Title: Proteome of roots from an aluminum-sensitive popcorn maize inbred line under control conditions [1-243 of 2189]

Roots of an aluminum-sensitive popcorn inbred line of maize (Zea mays) were collected from plants grown without aluminum, as the untreated reference in a 72-hour aluminum stress experiment. Soluble Al3+ in acid soils inhibits root growth and impairs water and nutrient uptake, and tolerant maize lines can activate defences such as organic acid release. Whole roots were extracted and analysed by label-free data-independent mass spectrometry.

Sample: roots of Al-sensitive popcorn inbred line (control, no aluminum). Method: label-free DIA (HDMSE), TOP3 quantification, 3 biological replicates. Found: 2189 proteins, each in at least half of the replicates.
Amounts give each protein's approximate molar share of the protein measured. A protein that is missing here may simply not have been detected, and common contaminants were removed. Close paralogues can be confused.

Glyceraldehyde-3-phosphate dehydrogenase 3, cytosolic (GAPC3): 0.64%; Adenosylhomocysteinase (LOC100282150): 0.59%; Enolase 1 (ENO1): 0.57%; Herbicide safener binding protein (SBP1): 0.5%; Malate dehydrogenase (ZEAMMB73_Zm00001d032695): 0.49%; Phosphoglycerate kinase (LOC100274579): 0.48%; Fructose-bisphosphate aldolase (LOC100272913): 0.48%; Glyceraldehyde-3-phosphate dehydrogenase (LOC542718): 0.48%; ATP synthase subunit beta, mitochondrial (ATPB): 0.44%; Peroxidase (LOC100279351): 0.44%; Glutathione S-transferase 1 (ZEAMMB73_Zm00001d012675): 0.43%; Aldolase1 (ZEAMMB73_Zm00001d042453): 0.42%; Germin-like protein (LOC100273935): 0.42%; O-methyltransferase ZRP4 (LOC100284287): 0.41%; Pathogenesis-related protein 10 (LOC100192117): 0.4%; 4-hydroxy-7-methoxy-3-oxo-3,4-dihydro-2H-1,4-benzoxazin-2-yl glucoside beta-D-glucosidase 1, chloroplastic (GLU1): 0.4%; Sucrose synthase 2 (SUS1): 0.4%; Caffeic acid 3-O-methyltransferase (COMT): 0.38%; DIMBOA UDP-glucosyltransferase BX9 (BX9): 0.38%; Exoglucanase1 (LOC100191390): 0.38%; Adenosine kinase 2 (ZEAMMB73_Zm00001d017271): 0.38%; Peptidyl-prolyl cis-trans isomerase (LOC103627222): 0.37%; ATP synthase subunit alpha (atp1-a2): 0.37%.
Sucrose synthase 1 (SH-1): 0.37%; Pathogenesis-related protein 10 (LOC103634525): 0.37%; Triose phosphate isomerase4 (ZEAMMB73_Zm00001d039865): 0.35%; ADP,ATP carrier protein 1, mitochondrial (ANT1): 0.35%; Fructokinase-2 (FRK2): 0.34%; Elongation factor 1-alpha9 (ZEAMMB73_Zm00001d046449): 0.33%; Histone H4 (ZEAMMB73_Zm00001d002543): 0.33%; Alcohol dehydrogenase 1 (adh1): 0.32%; Peroxidase 1 (PER1): 0.31%; Glyceraldehyde-3-phosphate dehydrogenase 1, cytosolic (GAPC1): 0.3%; Eucaryotic initiation factor4 (LOC541649): 0.3%; S-adenosylmethionine synthase (LOC100279822): 0.28%; Hydroxyproline-rich glycoprotein family protein (ZEAMMB73_Zm00001d028998): 0.28%; Ubiquitin-ribosomal protein eS31 fusion protein (UBF9): 0.28%; Histone H2B (ZEAMMB73_Zm00001d007084): 0.27%; Actin-7 (ZEAMMB73_Zm00001d011086): 0.27%; Eukaryotic aspartyl protease family protein (ZEAMMB73_Zm00001d007753): 0.27%; Lipoxygenase (LOX): 0.26%; Peroxidase (LOC100283382): 0.26%; Serine hydroxymethyltransferase (LOC100192461): 0.26%; Pyruvate decarboxylase (pdc3): 0.26%; Probable UDP-arabinopyranose mutase 1 (UPTG): 0.26%; O-methyltransferase ZRP4 (ZEAMMB73_Zm00001d004687): 0.26%.
Fructose-bisphosphate aldolase, cytoplasmic isozyme (P08440): 0.26%; 5-methyltetrahydropteroyltriglutamate--homocysteine methyltransferase 1 (ZEAMMB73_Zm00001d031128): 0.25%; Glutamate dehydrogenase (GDH1): 0.25%; Glutathione reductase cytosolic (ZEAMMB73_Zm00001d018454): 0.25%; Cysteine synthase (LOC542438): 0.25%; TolB protein-related (ZEAMMB73_Zm00001d022277): 0.25%; Pathogenesis related protein5 (LOC542720): 0.24%; Peptidyl-prolyl cis-trans isomerase (LOC103653580): 0.24%; Large ribosomal subunit protein uL10 (RP-P0): 0.24%; Beta-fructofuranosidase insoluble isoenzyme CWINV3 (ZEAMMB73_Zm00001d001943): 0.24%; Cysteine protease 1 (ZEAMMB73_Zm00001d026458): 0.24%; Peptidase beta subunit (ZEAMMB73_Zm00001d048102): 0.23%; Peroxidase (ZEAMMB73_Zm00001d042022): 0.23%; APx1-Cytosolic Ascorbate Peroxidase (LOC103639279): 0.23%; Elongation factor 2 (LOC100285098): 0.23%; Fructokinase-1 (FRK1): 0.22%; Phosphoenolpyruvate carboxylase (Ppc1C): 0.22%; Chaperonin CPN60-1, mitochondrial (CPN60I): 0.22%; Profilin-4 (PRO4): 0.22%; Enolase 2 (ENO2): 0.21%; Chitinase chem5 (LOC542525): 0.21%; Opaque endosperm7 (LOC100285908): 0.21%; Aconitase1 (ZEAMMB73_Zm00001d049409): 0.21%.
Glutathione S-transferase 4 (GST4): 0.21%; Heat shock protein 70 (ZEAMMB73_Zm00001d030725): 0.21%; HXXXD-type acyl-transferase family protein (LOC100283536): 0.21%; V-type proton ATPase catalytic subunit A (P49087): 0.2%; HSP protein (ZEAMMB73_Zm00001d052855): 0.2%; Legumin-like protein (cl2-1): 0.2%; NAD(P)-binding Rossmann-fold superfamily protein (LOC103648195): 0.2%; Malate dehydrogenase (LOC100274264): 0.2%; Monodehydroascorbate reductase homolog1 (LOC100501585): 0.2%; Aspartate aminotransferase (ZEAMMB73_Zm00001d043382): 0.2%; Elongation factor 1-alpha (LOC100286309): 0.2%; Ascorbate peroxidase homolog3 (ZEAMMB73_Zm00001d028709): 0.19%; Glyoxylase1 (ZEAMMB73_Zm00001d024245): 0.19%; Annexin (ZEAMMB73_Zm00001d018090): 0.19%; Restorer of fertility2 (LOC732806): 0.19%; Guanine nucleotide-binding protein beta subunit-like protein (LOC100280585): 0.19%; 23-bisphosphoglycerate-independent phosphoglycerate mutase 1 (ZEAMMB73_Zm00001d043086): 0.19%; GTP-binding nuclear protein (ZEAMMB73_Zm00001d039090): 0.19%; Soluble epoxide hydrolase (LOC100192768): 0.19%; Protein MICRORCHIDIA 6 (ZEAMMB73_Zm00001d012575): 0.19%; Leucine aminopeptidase 2 chloroplastic (LOC100381923): 0.19%; Luminal-binding protein 2 (BIPE2): 0.19%; 5-methyltetrahydropteroyltriglutamate--homocysteine methyltransferase 1 (LOC541714): 0.18%.
Malic enzyme (ZEAMMB73_Zm00001d043601): 0.18%; 6-phosphogluconate dehydrogenase, decarboxylating (LOC541700): 0.18%; 6-phosphogluconate dehydrogenase, decarboxylating (LOC541699): 0.18%; Monodehydroascorbate reductase 1 peroxisomal (LOC100382120): 0.18%; Lipoxygenase (ZEAMMB73_Zm00001d042540): 0.18%; Vacuolar proton pump2 (ZEAMMB73_Zm00001d046336): 0.18%; Glutamine synthetase (gln1-3): 0.18%; Heat shock 70 kDa protein 3 (LOC103650526): 0.17%; Mitochondrial phosphate carrier protein 3 mitochondrial (LOC541617): 0.17%; Fiber protein Fb19 (LOC100283791): 0.17%; Transketolase, chloroplastic (Q7SIC9): 0.17%; Allene oxide synthase1 (ZEAMMB73_Zm00001d048021): 0.17%; Pyruvate kinase (LOC100191614): 0.17%; Nucleoredoxin1 (LOC542360): 0.17%; Actin-7 (LOC100273404): 0.16%; Aconitate hydratase (LOC100304315): 0.16%; V-type proton ATPase catalytic subunit A (ZEAMMB73_Zm00001d015426): 0.16%; Histone H3.2 (ZEAMMB73_Zm00001d003730): 0.16%; Chromatin structure-remodeling complex protein SYD (ZEAMMB73_Zm00001d037346): 0.16%; Phytase (PHYT II): 0.16%; 60S ribosomal protein L3 (LOC101027258): 0.16%; Ribulose-phosphate 3-epimerase (ZEAMMB73_Zm00001d021050): 0.16%; Alpha/beta-Hydrolases superfamily protein (ZEAMMB73_Zm00001d050196): 0.16%.
Tubulin alpha chain (ZEAMMB73_Zm00001d033850): 0.15%; Putative translation elongation factor family protein (ZEAMMB73_Zm00001d012770): 0.15%; Soluble epoxide hydrolase (LOC100383654): 0.15%; UTP--glucose-1-phosphate uridylyltransferase (LOC100191846): 0.15%; S-adenosylmethionine synthase (LOC100194360): 0.15%; Acyl-coenzyme A oxidase (LOC100285661): 0.15%; MD-2-related lipid recognition domain-containing protein / ML domain-containing protein (ZEAMMB73_Zm00001d007884): 0.15%; TRIBOA-glucoside O-methyltransferase BX7 (BX7): 0.15%; Aldolase-type TIM barrel family protein (LOC100284080): 0.15%; Putative mitochondrial-processing peptidase subunit alpha-2 chloroplastic/mitochondrial (LOC100284247): 0.15%; Adenosine kinase 2 (LOC103653801): 0.14%; Late embryogenesis abundant protein group 2 (ZEAMMB73_Zm00001d034807): 0.14%; Peroxidase 2 (PER2): 0.14%; Small ribosomal subunit protein eS8 (RPS8): 0.14%; 14-3-3-like protein GF14-6 (GRF1): 0.14%; Plasma membrane intrinsic protein1 (ZEAMMB73_Zm00001d002690): 0.14%; Elongation factor 1-alpha (ZEAMMB73_Zm00001d037873): 0.14%; Triacylglycerol lipase-like 1 (LOC100277743): 0.14%; Peroxidase (LOC542505): 0.14%; Putative clathrin heavy chain family protein (ZEAMMB73_Zm00001d023218): 0.14%; Elongation factor gamma1 (ZEAMMB73_Zm00001d036959): 0.14%; Glucose-6-phosphate isomerase, cytosolic (PHI1): 0.14%; Methylenetetrahydrofolate reductase (ZEAMMB73_Zm00001d034602): 0.14%.
Isocitrate dehydrogenase (LOC100274592): 0.13%; Minor allergen Alt a 7 (LOC100283201): 0.13%; Glutamine synthetase root isozyme 1 (GLN6): 0.13%; GDP-mannose 3,5-epimerase 2 isoform 1 (LOC100280325): 0.13%; Voltage-dependent anion channel protein1a (A0A1D6EPA8): 0.13%; Lichenase-2 (LOC100282076): 0.13%; Nucleoside diphosphate kinase 1 (ndpk1): 0.13%; 40S ribosomal protein S15a (LOC100217251): 0.13%; Phosphoserine aminotransferase (LOC100284817): 0.13%; Isocitrate dehydrogenase2 (ZEAMMB73_Zm00001d039079): 0.13%; Unknown protein from spot 207 of 2D-PAGE of etiolated coleoptile (P80617): 0.13%; Acetyl-coenzyme A synthetase (A0A1D6DQG3): 0.13%; Pyruvate kinase (ZEAMMB73_Zm00001d001831): 0.13%; 40S ribosomal protein S3 (LOC100282772): 0.13%; UDP-glucose 6-dehydrogenase (LOC100279549): 0.13%; Putative alcohol dehydrogenase superfamily protein (LOC100282970): 0.13%; Peroxidase (LOC100194034): 0.13%; Purple acid phosphatase (LOC100217141): 0.13%; Ketol-acid reductoisomerase (ZEAMMB73_Zm00001d009638): 0.13%; Ketol-acid reductoisomerase (LOC100193695): 0.13%; 26S proteasome non-ATPase regulatory subunit 11-like protein (LOC100193485): 0.12%; 40S ribosomal protein S12 (LOC100193804): 0.12%; Catalase (LOC542370): 0.12%.
Voltage-dependent anion channel protein1b (LOC541795): 0.12%; Ribosomal protein L15 (LOC100282218): 0.12%; 110 kDa U5 small nuclear ribonucleoprotein component CLO (ZEAMMB73_Zm00001d046549): 0.12%; Cysteine synthase (ZEAMMB73_Zm00001d040235): 0.12%; UDP-glucose 6-dehydrogenase (LOC100282847): 0.12%; ADP,ATP carrier protein (LOC100284305): 0.12%; Succinate--CoA ligase (ZEAMMB73_Zm00001d051129): 0.12%; Pyruvate dehydrogenase E1 component subunit beta (LOC542483): 0.12%; Peroxiredoxin (LOC100283392): 0.12%; ADP-ribosylation factor A1F (ZEAMMB73_Zm00001d012537): 0.12%; Calcium-dependent lipid-binding (CaLB domain) family protein (ZEAMMB73_Zm00001d005315): 0.12%; Alanine aminotransferase 2 mitochondrial (LOC100193705): 0.12%; NAD(P)H dehydrogenase (Quinone) FQR1 (LOC100285365): 0.12%; 2-oxoglutarate (2OG) and Fe(II)-dependent oxygenase superfamily protein (LOC100285776): 0.12%; Tubulin alpha chain (ZEAMMB73_Zm00001d021891): 0.12%; Actin-1 (LOC100284092): 0.12%; Chaperonin2 (ZEAMMB73_Zm00001d032789): 0.12%; 60S ribosomal protein L2 (LOC100191681): 0.12%; Putative subtilase family protein (LOC103654203): 0.12%; Protein disulfide-isomerase (ZEAMMB73_Zm00001d049099): 0.12%; Pyruvate kinase (LOC542177): 0.12%; Putative cinnamyl alcohol dehydrogenase 6 (ZEAMMB73_Zm00001d020401): 0.12%; Phenazine biosynthesis PhzC/PhzF protein (LOC100285053): 0.12%.
Heat shock protein 90-2 (ZEAMMB73_Zm00001d031332): 0.12%; 14-3-3-like protein (LOC100285226): 0.12%; Harpin inducing protein (LOC103642212): 0.11%; Glycosyl hydrolase family 81 protein (LOC100216714): 0.11%; ATP-citrate synthase beta chain protein 2 (LOC103635086): 0.11%; Acetyl-coenzyme A carboxylase1 (ZEAMMB73_Zm00001d024998): 0.11%; Fructose-bisphosphate aldolase (ZEAMMB73_Zm00001d040084): 0.11%; Dihydrolipoyl dehydrogenase (ZEAMMB73_Zm00001d040721): 0.11%; Carboxypeptidase (LOC100273121): 0.11%; Pyruvate dehydrogenase E1 component subunit beta (ZEAMMB73_Zm00001d031659): 0.11%; Hydroxyproline-rich glycoprotein family protein (LOC100275372): 0.11%; Phosphoenolpyruvate carboxylase 2 (PEP4): 0.11%; 3-dehydroquinate synthase chloroplastic (LOC100272979): 0.11%; Isocitrate dehydrogenase (ZEAMMB73_Zm00001d008244): 0.11%; Plasma membrane ATPase (ZEAMMB73_Zm00001d026490): 0.11%; Pyruvate dehydrogenase E1 component subunit alpha (LOC732791): 0.11%; ADP-ribosylation factor (ARF1): 0.11%; Malate dehydrogenase (ZEAMMB73_Zm00001d009640): 0.11%; Malic enzyme (ZEAMMB73_Zm00001d012764): 0.11%; Disease resistance protein BAK6 (BAK6): 0.11%; Guanine nucleotide-binding protein beta subunit-like protein (LOC100216946): 0.11%; Adenine phosphoribosyltransferase 1 chloroplastic (LOC100282568): 0.11%; Cell division cycle protein 48 (ZEAMMB73_Zm00001d014124): 0.1%.
Cell division control protein 48 homolog D (pco097024a): 0.1%; Patellin-1 (LOC100192106): 0.1%; Shikimate biosynthesis protein aroDE (ZEAMMB73_Zm00001d040850): 0.1%; Lipoxygenase (ZEAMMB73_Zm00001d033623): 0.1%; Pathogenesis-related protein 10 (LOC100280981): 0.1%; Allene oxide cyclase (aoc): 0.1%; Aquaporin PIP1-5 (PIP1-5): 0.1%; Xylanase inhibitor protein 1 (LOC100280478): 0.1%; Pectin acetylesterase (LOC103649870): 0.1%; Dihydrolipoyllysine-residue succinyltransferase component of 2-oxoglutarate dehydrogenase complex (LOC100280624): 0.1%; Ribosomal protein L19 (LOC100282430): 0.1%; Mitochondrial dicarboxylate/tricarboxylate transporter DTC (LOC100274318): 0.1%; ATP-dependent 6-phosphofructokinase (PFK): 0.1%; Glutamine synthetase root isozyme 5 (GS1-5): 0.1%; Putative mitochondrial-processing peptidase subunit alpha-2 chloroplastic/mitochondrial (ZEAMMB73_Zm00001d038776): 0.1%; D-3-phosphoglycerate dehydrogenase (LOC103645840): 0.1%; Aquaporin PIP1-2 (PIP1-2): 0.1%; 3-dehydroquinate synthase chloroplastic (ZEAMMB73_Zm00001d022622): 0.1%; Phosphoglucomutase, cytoplasmic 1 (P93804): 0.1%; Calreticulin (CRT): 0.1%; Heat shock protein 90-2 (ZEAMMB73_Zm00001d020898): 0.1%; Pyruvate kinase (ZEAMMB73_Zm00001d023379): 0.1%; UDP-glucuronic acid decarboxylase 5 (ZEAMMB73_Zm00001d047797): 0.1%.
Zn-dependent exopeptidase superfamily protein (LOC100304311): 0.1%; Phenylalanine ammonia lyase3 (ZEAMMB73_Zm00001d051161): 0.1%; Outer mitochondrial membrane protein porin (vdac2): 0.099%; Chalcone-flavonone isomerase family protein (ZEAMMB73_Zm00001d044683): 0.099%; Aconitate hydratase 1 (ZEAMMB73_Zm00001d027558): 0.098%; Extensin-like protein (LOC542597): 0.098%; Methylmalonate-semialdehyde dehydrogenase [acylating] mitochondrial (ZEAMMB73_Zm00001d019054): 0.098%; Putative ATPase, V1 complex, subunit B protein isoform 1 (ZEAMMB73_Zm00001d036961): 0.097%; Glutamate dehydrogenase (LOC100193614): 0.097%; Catalase (LOC542369): 0.097%; 3-ketoacyl-CoA thiolase 2 peroxisomal (LOC100192501): 0.097%; 2-hydroxy-3-oxopropionate reductase (ZEAMMB73_Zm00001d050810): 0.096%; Cysteine proteinase 2 (CCP2): 0.096%.

Glycolytic enzymes such as GAPDH, enolase, aldolase and phosphoglycerate kinase lead the list, together with the methyl-cycle enzyme adenosylhomocysteinase. Root-typical defence and secondary-metabolism proteins also rank high, including the benzoxazinoid glucosyltransferase BX9 and β-glucosidase GLU1, peroxidases, germin-like protein and PR-10. Sucrose synthases 1 and 2 and the fermentation enzymes alcohol dehydrogenase 1 and pyruvate decarboxylase are also abundant.